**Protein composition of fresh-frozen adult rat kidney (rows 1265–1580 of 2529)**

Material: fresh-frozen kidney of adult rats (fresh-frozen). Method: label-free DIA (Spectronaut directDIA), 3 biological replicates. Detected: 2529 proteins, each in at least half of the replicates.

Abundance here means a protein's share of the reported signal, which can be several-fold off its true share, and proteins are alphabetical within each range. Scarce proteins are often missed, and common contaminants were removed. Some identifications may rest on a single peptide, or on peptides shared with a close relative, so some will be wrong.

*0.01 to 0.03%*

| gene | accession |
| --- | --- |
| Acad11 | B3DMA2 |
| Acadsb | P70584 |
| Acot7 | Q64559 |
| Acp2 | P20611 |
| Actc1 | P68035 |
| Actr1a | P85515 |
| Ada | Q920P6 |
| Afm | P36953 |
| Ahsa1 | B0BN63 |
| Aimp1 | Q4G079 |
| Akr1c1 | A0A8I6AV33 |
| Amn | D3ZFK9 |
| Ap1g1 | A0A8I5Y697 |
| Ap1m1 | Q32Q06 |
| Apex1 | P43138 |
| Apool | A0A8J8YNE4 |
| Arf6 | P62332 |
| Arl1 | P61212 |
| Arpc1b | O88656 |
| Atl3 | A0A0G2JSS9 |
| Bin1 | O08839 |
| Btf3l4 | D4A3I4 |
| Bzw1 | Q6P7P5 |
| Cab39 | A0A0G2JZH0 |
| Cald1 | A0A8I6AMH6 |
| Capn2 | Q07009 |
| Ccdc6 | D4AEK9 |
| Cd2ap | F1LRS8 |
| Cd36 | Q07969 |
| Cd47 | A0A0G2JTH4 |
| Cd9 | P40241 |
| Cdv3 | Q5XIM5 |
| Ces2g | A0A0G2K0C1 |
| Ces2h | M0R8J8 |
| Cesl1 | A0A8I6AQM1 |
| Cfd | P32038 |
| Cfl2 | M0RC65 |
| Cgnl1 | A0A8I6AMD9 |
| Ckap4 | D3ZH41 |
| Clint1 | A0A0G2JW94 |
| Clpp | M0RAD5 |
| Clu | P05371 |
| Cluh | A0A0U1RRV5 |
| Col15a1 | A0A0G2JV12 |
| Copb2 | A0A8I6AA32 |
| Cope | A0A8I6A9R8 |
| Cops3 | Q68FW9 |
| Cops4 | Q68FS2 |
| Coro1c | G3V624 |
| Cpne5 | A0A8I5ZN81 |
| Crk | Q63768 |
| Crkl | Q5U2U2 |
| Cyp2d1 | A0A0G2JSU8 |
| Dag1 | F1M8K0 |
| Dazap1 | A0A8J8XF56 |
| Dbnl | Q9JHL4 |
| Ddx17 | E9PT29 |
| Ddx6 | D3ZD73 |
| Dhrs7l1 | Q6I7R1 |
| Dnaja1 | P63036 |
| Dnajb11 | Q6TUG0 |
| Dpy30 | Q8K3E7 |
| Dsc2 | A0A0G2K3I3 |
| Dync1i2 | Q62871 |
| Dynlrb1 | P62628 |
| Eif2s2 | A0A8I6A6W5 |
| Eif3b | Q4G061 |
| Eif3d | Q6AYK8 |
| Eif3h | Q6P9U8 |
| Eif3i | B0BNA7 |
| Eif3j | A0JPM9 |
| Eif3k | A0A8I5ZX76 |
| Eif4e | P63074 |
| Eif4g1 | D3ZU13 |
| Eif4h | Q5XI72 |
| Eif6 | Q3KRD8 |
| Etf1 | Q5U2Q7 |
| Ewsr1 | A0A0G2K850 |
| F11r | Q9JHY1 |
| Fam162a | Q4QQV3 |
| Fbxo6 | Q923V4 |
| Fhit | Q9JIX3 |
| Flot2 | Q9Z2S9 |
| Fmo4 | Q8K4B7 |
| Fubp1 | Q32PX7 |
| Gamt | P10868 |
| Gars1 | Q5I0G4 |
| Gcat | A0A0G2K2Q2 |
| Gfm1 | Q07803 |
| Gfus | G3V762 |
| Gmfb | Q63228 |
| Gnaq | D4AE68 |
| Gphn | Q03555 |
| Gpx4 | P36970 |
| Gspt1 | Q6AYD5 |
| Gsta2 | P04903 |
| H4f3 | M0R7B4 |
| Hacl1 | Q8CHM7 |
| Hdgf | Q8VHK7 |
| Hdhd3 | B2RYT7 |
| Hdlbp | Q3KRF2 |
| Hibch | Q5XIE6 |
| Hnrnpa0 | F1M3H8 |
| Hp1bp3 | Q6P747 |
| Hpcal1 | P62749 |
| Hsbp1 | Q8K3X8 |
| Hsd17b8 | Q6MGB5 |
| Hspa12a | A0A8I6A691 |
| Iars1 | F1LS86 |
| Iars2 | A0A0G2K261 |
| Ide | P35559 |
| Igfbp7 | F1M9B2 |
| Inpp1 | Q5RJK6 |
| Isca2 | D4A4L5 |
| Itga1 | P18614 |
| Itih3 | Q63416 |
| Jup | Q6P0K8 |
| Khdrbs1 | Q91V33 |
| Khdrbs3 | Q9JLP1 |
| Kif5b | Q2PQA9 |
| Krt7 | G3V712 |
| Lamtor1 | Q6P791 |
| Lims1 | A0A8I5ZKY9 |
| Lin7a | Q9Z250 |
| Lin7c | Q792I0 |
| Lztfl1 | Q562C6 |
| Macrod1 | Q8K4G6 |
| Mal2 | Q7TPB7 |
| Manf | P0C5H9 |
| Mapk3 | P21708 |
| Mapre3 | Q5XIT1 |
| Mapt | D3ZKD9 |
| Mdp1 | D4A4U3 |
| Mgst3 | D4ADS4 |
| Mogs | O88941 |
| Mtx2 | A0A8I6APV3 |
| Mycbp | A0A8I5ZT87 |
| Myh10 | A0A8I5ZJL1 |
| Myl12b | P18666 |
| Mylk | A0A8I6A5J5 |
| Myo1d | Q63357 |
| Naga | Q66H12 |
| Napg | A0A0G2K350 |
| Neu1 | Q99PW3 |
| Nomo1 | A0A8I5ZY21 |
| Npepl1 | D4A3E2 |
| Npl | Q66H59 |
| Nsfl1c | O35987 |
| Opa1 | Q2TA68 |
| P16391 | P16391 |
| Pccb | P07633 |
| Pck2 | A0A8I5ZVZ5 |
| Pdcd10 | Q6NX65 |
| Pdlim5 | Q62920 |
| Pfdn6 | Q6MGC4 |
| Pfkl | P30835 |
| Pgp | D3ZDK7 |
| Plcb1 | P10687 |
| Plec | A0A0G2JY63 |
| Plin1 | P43884 |
| Poldip2 | E9PT51 |
| Ppp1cb | P62142 |
| Ppp1cc | P63088 |
| Ppp1r1a | P19103 |
| Ppp2cb | P62716 |
| Prkar2a | P12368 |
| Prkar2b | P12369 |
| Prps1 | P60892 |
| Prps2 | P09330 |
| Psmb2 | P40307 |
| Psmc1 | P62193 |
| Psmc6 | G3V6W6 |
| Psmd3 | A0A8I5ZNE7 |
| Psmd5 | G3V8G2 |
| Psmd8 | F1LMQ3 |
| Psph | Q5M819 |
| Ptgr3 | D4A264 |
| Ptma | P06302 |
| Pura | A0A8I5YBE8 |
| Purb | A0A8I5ZZX6 |
| Pygb | P53534 |
| Pygl | P09811 |
| Q642A4 | Q642A4 |
| Rab11fip5 | A0A0G2K1W1 |
| Rab14 | P61107 |
| Ralb | P36860 |
| Rars1 | P40329 |
| Rbbp4 | A0A8I6AQI0 |
| Rbm39 | A0A8J8XIU8 |
| Reep5 | B2RZ37 |
| Rmdn3 | Q66H15 |
| Rnase4 | O55004 |
| Rnaset2 | D3ZCH6 |
| Rnpep | O09175 |
| Rpl18a | P62718 |
| Rpl22l1 | D3ZSF9 |
| Rps26 | P62856 |
| Rras2 | Q5BJU0 |
| Rrbp1 | F1M853 |
| Rtn3 | Q6RJR6 |
| Rufy3 | A0A0G2K6A9 |
| Sar1a | Q6AY18 |
| Sbds | Q5RK30 |
| Scamp2 | A0A8I6GL39 |
| Sdc4 | P34901 |
| Sdhc | A0A8I5Y7P2 |
| Sec13 | Q5XFW8 |
| Septin11 | B3GNI6 |
| Septin7 | A2VCW8 |
| Septin8 | A0A0G2K7G7 |
| Set | Q63945 |
| Sf3b2 | D3ZMS1 |
| Sh3bgrl3 | B2RZ27 |
| Slc13a3 | Q9Z0Z5 |
| Slc25a15 | A0A0G2K309 |
| Slc5a12 | A0A8I6ARH5 |
| Slc5a2 | P53792 |
| Sncg | A0A0G2K0T6 |
| Snrpb/Snrpn | P17136 |
| Sntb2 | D3ZMX6 |
| Snu13 | P55770 |
| Snx27 | G3V8U4 |
| Snx9 | A0A8I6A3C7 |
| Sorbs1 | A0A8I6ABE1 |
| Srsf7 | A0A8I6AEZ9 |
| Ssbp1 | P28042 |
| Ssr4 | Q07984 |
| Stk25 | A0A8I5ZQ80 |
| Strap | Q5XIG8 |
| Sult1b1 | P52847 |
| Sumo2 | P61959 |
| Tars1 | A0A0G2K9V6 |
| Tbcb | Q1RP74 |
| Tgfbi | A0A8I5ZSM4 |
| Timm9 | Q9WV97 |
| Tm9sf4 | Q4KLL4 |
| Tmed7 | D3ZTX0 |
| Tmem126a | Q5HZA9 |
| Tmod3 | F7F0R0 |
| Tmpo | Q62733 |
| Tmsb4x | A0A8I6AUX5 |
| Tpp2 | Q64560 |
| Tra2b | P62997 |
| Trappc3 | Q5U1Z2 |
| Ttgn1 | P19814 |
| Tubb6 | A0A8I5ZT08 |
| Ube2k | A0A8I6A356 |
| Ufm1 | Q5BJP3 |
| Umod | P27590 |
| Umps | Q4QQS7 |
| Upb1 | Q03248 |
| Urod | B0BN55 |
| Usp14 | A0A0G2JVV5 |
| Vamp2 | P63045 |
| Vamp3 | P63025 |
| Vps26a | Q6AY86 |
| Yars1 | Q4KM49 |

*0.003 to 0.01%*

| gene | protein id |
| --- | --- |
| Acox3 | F1M9A7 |
| Aldh3a2 | A0A0G2JY43 |
| Api5 | B1WC49 |
| Atad1 | Q505J9 |
| Bola2l2 | A0A8I6AEV8 |
| Capn1 | P97571 |
| Cenpv | D4A9A3 |
| Ces1c | P10959 |
| Chp1 | P61023 |
| Ctbp2 | Q9EQH5 |
| Ctnna2 | A0A0G2JYF7 |
| Ctnnb1 | Q9WU82 |
| Czib | Q498R7 |
| Dnajc3 | Q9R0T3 |
| Dync1li1 | Q9QXU8 |
| Eif3a | Q1JU68 |
| Fermt2 | A0A0G2JWC7 |
| Fggy | A0A8I6AN02 |
| G3bp2 | F7F5P9 |
| Gchfr | P70552 |
| Hdac6 | A0A8I6GM68 |
| Hnrnpul2 | D4ABT8 |
| Hspa1a/Hspa1b | P0DMW0 |
| Htra2 | A0A8I6AI60 |
| Iqgap2 | A0A8I6AM38 |
| Itih5 | A0A8I5ZZF0 |
| Keg1 | Q9Z2Y0 |
| Kpna4 | F7FQB8 |
| Lancl1 | Q9QX69 |
| LOC120093108 | M0R4N4 |
| Lypla2 | Q9QYL8 |
| Mars1 | A0A8I5ZKR4 |
| Mecr | Q9Z311 |
| Mydgf | A0A8I5YC95 |
| Nap1l4 | Q5U2Z3 |
| Nars1 | F1LPV0 |
| Ndufs6l1 | A0A8I6GLD7 |
| Nme1 | Q05982 |
| Nudc | Q63525 |
| Pdap1 | Q62785 |
| Pdcd6 | G3V7W1 |
| Pdxdc1 | A0A0G2K8S0 |
| Pfdn1 | A0A8I6A3F6 |
| Pgm3 | A0A0G2JY00 |
| Pitpnb | P53812 |
| Pitrm1 | A0A0G2K6D5 |
| Pmpca | P20069 |
| Prkra | G3V7J2 |
| Psmb3 | P40112 |
| Ptpmt1 | P0C089 |
| Rbm14 | M0R9Q1 |
| Rcc1 | A0A0G2K7T1 |
| Reg3b | P25031 |
| Rhog | Q32PX6 |
| Sae1 | Q6AXQ0 |
| Sh3bgrl2 | A0A0G2K8I0 |
| Surf4 | A0A8I5ZX53 |
| Tomm22 | Q75Q41 |
| Vapb | Q9Z269 |